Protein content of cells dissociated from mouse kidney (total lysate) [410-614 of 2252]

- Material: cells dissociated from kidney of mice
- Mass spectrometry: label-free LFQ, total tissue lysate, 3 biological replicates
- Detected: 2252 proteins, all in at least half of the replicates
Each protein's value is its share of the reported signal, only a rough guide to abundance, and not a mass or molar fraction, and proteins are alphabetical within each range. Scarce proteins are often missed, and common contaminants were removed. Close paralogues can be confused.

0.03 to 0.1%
sn-1-specific diacylglycerol lipase ABHD11 (Abhd11); N-acyl-aromatic-L-amino acid amidohydrolase (carboxylate-forming) (Acy3); Collectrin (Cltrn); Glutathione S-transferase A2 (Gsta2); Alpha-ketoglutarate dehydrogenase component 4 (Kgd4); Malonyl-CoA decarboxylase, mitochondrial (Mlycd); NADH dehydrogenase [ubiquinone] 1 beta subcomplex subunit 11, mitochondrial (Ndufb11); Phosphatidylethanolamine-binding protein 1 (Pebp1); Prostaglandin reductase-3 (Ptgr3); NAD(P)H oxidoreductase RTN4IP1, mitochondrial (Rtn4ip1).

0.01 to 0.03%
Arylacetamide deacetylase (Aadac); Iron-sulfur clusters transporter ABCB7, mitochondrial (Abcb7); Mitochondrial potassium channel ATP-binding subunit (Abcb8); ATP-binding cassette sub-family D member 3 (Abcd3); 3-ketoacyl-CoA thiolase B, peroxisomal (Acaa1b); Peroxisomal succinyl-coenzyme A thioesterase (Acot4); Cytosolic acyl coenzyme A thioester hydrolase (Acot7); Peroxisomal acyl-coenzyme A oxidase 3 (Acox3); Lysophosphatidic acid phosphatase type 6 (Acp6); Acyl-CoA synthetase short-chain family member 3, mitochondrial (Acss3); Adenosine kinase (Adk); AFG1-like ATPase (Afg1l); 1-acyl-sn-glycerol-3-phosphate acyltransferase gamma (Agpat3); Alkaline phosphatase, tissue-nonspecific isozyme (Alpl); Aminomethyltransferase, mitochondrial (Amt); Annexin A5 (Anxa5); Annexin A6 (Anxa6); MICOS complex subunit Mic26 (Apoo); Aquaporin-1 (Aqp1); Arginase-2, mitochondrial (Arg2); ATPase family AAA domain-containing protein 3A (Atad3a); Copper transport protein ATOX1 (Atox1); V-type proton ATPase 116 kDa subunit a 4 (Atp6v0a4); V-type proton ATPase subunit G 1 (Atp6v1g1); Dehydrogenase/reductase SDR family member 6 (Bdh2); Basigin (Bsg); 3-oxoacyl-[acyl-carrier-protein] reductase (Cbr4); T-complex protein 1 subunit beta (Cct2).
T-complex protein 1 subunit delta (Cct4); Cofilin-1 (Cfl1); MICOS complex subunit Mic25 (Chchd6); Neuronal acetylcholine receptor subunit beta-4 (Chrnb4); ATP-dependent Clp protease proteolytic subunit, mitochondrial (Clpp); Bifunctional coenzyme A synthase (Coasy); 2-methoxy-6-polyprenyl-1,4-benzoquinol methylase, mitochondrial (Coq5); Atypical kinase COQ8A, mitochondrial (Coq8a); Oxygen-dependent coproporphyrinogen-III oxidase, mitochondrial (Cpox); Carnitine O-palmitoyltransferase 1, muscle isoform (Cpt1b); Peroxisomal carnitine O-octanoyltransferase (Crot); Lysosomal protective protein (Ctsa); Cathepsin B (Ctsb); Cathepsin D (Ctsd); NADH-cytochrome b5 reductase 3 (Cyb5r3); Cytochrome P450 2J5 (Cyp2j5); Cytochrome P450 4A14 (Cyp4a14); Lanosterol 14-alpha demethylase (Cyp51a1); D-amino-acid oxidase (Dao); Dehydrogenase/reductase SDR family member 1 (Dhrs1); 2-oxoadipate dehydrogenase complex component E1 (Dhtkd1); Cytoplasmic dynein 1 heavy chain 1 (Dync1h1); Enoyl-CoA delta isomerase 2 (Eci2); Eukaryotic initiation factor 4A-I (Eif4a1); Ectonucleotide pyrophosphatase/phosphodiesterase family member 3 (Enpp3); Ectonucleoside triphosphate diphosphohydrolase 5 (Entpd5); Epoxide hydrolase 1 (Ephx1); Endoplasmic reticulum resident protein 29 (Erp29).
Endoplasmic reticulum resident protein 44 (Erp44); Protein FAM151A (Fam151a); Protein FAM162A (Fam162a); NADPH:adrenodoxin oxidoreductase, mitochondrial (Fdxr); Glutamate carboxypeptidase 2 (Folh1); Glycine cleavage system H protein, mitochondrial (Gcsh); Ribosome-releasing factor 2, mitochondrial (Gfm2); Glutamine synthetase (Glul); Guanine nucleotide-binding protein G(I)/G(S)/G(T) subunit beta-2 (Gnb2); Glutathione peroxidase 3 (Gpx3); Phospholipid hydroperoxide glutathione peroxidase GPX4 (Gpx4); GrpE protein homolog 1, mitochondrial (Grpel1); Glutathione S-transferase P 1 (Gstp1/Gstp2); Glutathione S-transferase theta-2 (Gstt2); 2-hydroxyacyl-CoA lyase 1 (Hacl1); Hydroxyacylglutathione hydrolase, mitochondrial (Hagh); Haloacid dehalogenase-like hydrolase domain-containing protein 3 (Hdhd3); Adenosine 5'-monophosphoramidase HINT1 (Hint1); Hydroxymethylglutaryl-CoA synthase, mitochondrial (Hmgcs2); Heterogeneous nuclear ribonucleoprotein A3 (Hnrnpa3); Heterogeneous nuclear ribonucleoproteins C1/C2 (Hnrnpc); Heterogeneous nuclear ribonucleoprotein U (Hnrnpu); 11-beta-hydroxysteroid dehydrogenase 1 (Hsd11b1); 11-beta-hydroxysteroid dehydrogenase type 2 (Hsd11b2); 3-hydroxyacyl-CoA dehydrogenase type-2 (Hsd17b10); Heat shock protein HSP 90-alpha (Hsp90aa1); Hypoxia up-regulated protein 1 (Hyou1); Indolethylamine N-methyltransferase (Inmt).
Integrin alpha-1 (Itga1); Ketohexokinase (Khk); Serine beta-lactamase-like protein LACTB, mitochondrial (Lactb); Lysosome-associated membrane glycoprotein 1 (Lamp1); Lysocardiolipin acyltransferase 1 (Lclat1); Galectin-1 (Lgals1); Protein ERGIC-53 (Lman1); Acyl-protein thioesterase 1 (Lypla1); Lysozyme C-2 (Lyz2); NADP-dependent malic enzyme, mitochondrial (Me3); Mitofusin-2 (Mfn2); Inositol oxygenase (Miox); Malectin (Mlec); Neprilysin (Mme); Large ribosomal subunit protein uL13m (Mrpl13); Small ribosomal subunit protein mS23 (Mrps23); Small ribosomal subunit protein uS9m (Mrps9); C-1-tetrahydrofolate synthase, cytoplasmic (Mthfd1); Metaxin-1 (Mtx1); Metaxin-2 (Mtx2); NADH dehydrogenase [ubiquinone] 1 alpha subcomplex subunit 3 (Ndufa3); Protein arginine methyltransferase NDUFAF7, mitochondrial (Ndufaf7); NADH dehydrogenase [ubiquinone] 1 beta subcomplex subunit 1 (Ndufb1); NADH dehydrogenase [ubiquinone] 1 beta subcomplex subunit 6 (Ndufb6); Na(+)/H(+) exchange regulatory cofactor NHE-RF1 (Nherf1); BOS complex subunit NOMO1 (Nomo1); Nucleobindin-1 (Nucb1); Polyadenylate-binding protein 1 (Pabpc1).
Phenazine biosynthesis-like domain-containing protein 1 (Pbld1); Pterin-4-alpha-carbinolamine dehydratase 2 (Pcbd2); Phosphoenolpyruvate carboxykinase [GTP], mitochondrial (Pck2); Prenylcysteine oxidase 1 (Pcyox1); Protein disulfide-isomerase A6 (Pdia6); Phosphoglucomutase-1 (Pgm1); Pyridoxal phosphate homeostasis protein (Plpbp); N-fatty-acyl-amino acid synthase/hydrolase PM20D1 (Pm20d1); Mitochondrial-processing peptidase subunit alpha (Pmpca); Mitochondrial-processing peptidase subunit beta (Pmpcb); Polyribonucleotide nucleotidyltransferase 1, mitochondrial (Pnpt1); Polymerase delta-interacting protein 2 (Poldip2); Peptidyl-prolyl cis-trans isomerase B (Ppib); Peptidyl-prolyl cis-trans isomerase C (Ppic); Peroxiredoxin-2 (Prdx2); Peroxiredoxin-6 (Prdx6); Glucosidase 2 subunit beta (Prkcsh); Hydroxyproline dehydrogenase (Prodh2); Peroxiredoxin-like 2A (Prxl2a); Pyridine nucleotide-disulfide oxidoreductase domain-containing protein 2 (Pyroxd2); Dihydropteridine reductase (Qdpr); Ras-related protein Rab-10 (Rab10); Ras-related protein Rab-1A (Rab1a); Ras-related protein Rab-2A (Rab2a); Ras-related protein Rab-5C (Rab5c); Ras-related protein Rab-6A (Rab6a); Ras-related protein Rab-7a (Rab7a); Ras-related protein Rab-8A (Rab8a).
Transforming protein RhoA (Rhoa); Regulator of microtubule dynamics protein 1 (Rmdn1); Large ribosomal subunit protein uL4 (Rpl4); Small ribosomal subunit protein uS3 (Rps3); Ribosome-binding protein 1 (Rrbp1); Phosphatidylinositol-3-phosphatase SAC1 (Sacm1l); Succinate dehydrogenase [ubiquinone] cytochrome b small subunit, mitochondrial (Sdhd); Epimerase family protein SDR39U1 (Sdr39u1); Vesicle-trafficking protein SEC22b (Sec22b); SEC23-interacting protein (Sec23ip); Serine hydrolase-like protein (Serhl); Serpin H1 (Serpinh1); Sideroflexin-2 (Sfxn2); Sideroflexin-3 (Sfxn3); Solute carrier family 12 member 1 (Slc12a1); Solute carrier family 12 member 3 (Slc12a3); Solute carrier family 22 member 1 (Slc22a1); Solute carrier family 22 member 2 (Slc22a2); Solute carrier family 22 member 6 (Slc22a6); Mitochondrial coenzyme A transporter SLC25A42 (Slc25a42); Solute carrier family 25 member 45 (Slc25a45); Multidrug and toxin extrusion protein 1 (Slc47a1); Sodium/mannose cotransporter SLC5A10 (Slc5a10); Sodium-dependent neutral amino acid transporter B(0)AT1 (Slc6a19); Sepiapterin reductase (Spr); Spectrin alpha chain, non-erythrocytic 1 (Sptan1); Spectrin beta chain, non-erythrocytic 1 (Sptbn1); Translational activator of cytochrome c oxidase 1 (Taco1).
Transaldolase (Taldo1); Protein-glutamine gamma-glutamyltransferase 2 (Tgm2); Mitochondrial import inner membrane translocase subunit Tim10 (Timm10); Mitochondrial import inner membrane translocase subunit Tim13 (Timm13); Mitochondrial import inner membrane translocase subunit TIM44 (Timm44); Mitochondrial import inner membrane translocase subunit TIM50 (Timm50); Mitochondrial import inner membrane translocase subunit Tim9 (Timm9); Talin-1 (Tln1); Transmembrane emp24 domain-containing protein 10 (Tmed10); Trimethyllysine dioxygenase, mitochondrial (Tmlhe); Thiol S-methyltransferase TMT1B (Tmt1b); Mitochondrial import receptor subunit TOM40 homolog (Tomm40); Tripeptidyl-peptidase 1 (Tpp1); Elongation factor Ts, mitochondrial (Tsfm); Tubulin beta-2A chain (Tubb2a/Tubb2b); Thioredoxin (Txn); Thioredoxin, mitochondrial (Txn2); Thioredoxin domain-containing protein 5 (Txndc5); Thioredoxin reductase 2, mitochondrial (Txnrd2); Ubiquitin-like modifier-activating enzyme 1 (Uba1); Mitochondrial brown fat uncoupling protein 1 (Ucp1); UDP-glucose:glycoprotein glucosyltransferase 1 (Uggt1); UDP-glucuronosyltransferase 3A1 (Ugt3a1); WD repeat-containing protein 1 (Wdr1); Xylulose kinase (Xylb); 14-3-3 protein zeta/delta (Ywhaz); CAAX prenyl protease 1 homolog (Zmpste24).